## hcp (Hydroxylamine reductase) in Methanococcus maripaludis

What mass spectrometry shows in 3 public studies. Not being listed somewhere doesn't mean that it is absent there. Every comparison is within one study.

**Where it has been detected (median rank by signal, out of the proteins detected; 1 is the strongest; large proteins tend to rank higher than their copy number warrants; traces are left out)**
• cultured cells: no. 140 of 730 (3 studies, 120 to 520)
• cultured cells (Methanococcus maripaludis with Desulfovibrio vulgaris): no. 1100 of 3000 (1 study)

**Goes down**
• syntrophic coculture of Methanococcus maripaludis and Desulfovibrio vulgaris; HR2 coculture sample 300 vs ancestral coculture: 2.8× (n=5)